## MGAL_10B091492 – Adenosylhomocysteinase, Mytilus galloprovincialis

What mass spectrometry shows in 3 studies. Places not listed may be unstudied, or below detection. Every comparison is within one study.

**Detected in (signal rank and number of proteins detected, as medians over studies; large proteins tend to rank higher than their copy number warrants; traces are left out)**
• gill: no. 87 of 3600 (1 study)
• oocytes: no. 160 of 2700 (1 study)
• hemocytes: no. 130 of 1100 (1 study)